ndk Nucleoside diphosphate kinase in Flavobacterium johnsoniae [A5F9Z6]

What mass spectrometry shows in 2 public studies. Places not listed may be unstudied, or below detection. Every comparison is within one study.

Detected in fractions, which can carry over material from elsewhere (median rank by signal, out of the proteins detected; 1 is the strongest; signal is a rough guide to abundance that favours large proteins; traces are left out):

* cultured cells, membranes — rank 390 of 1600 (1 study)
* cultured cells, culture medium — rank 370 of 1200 (1 study)
* cultured cells, soluble fraction — rank 530 of 2400 (1 study)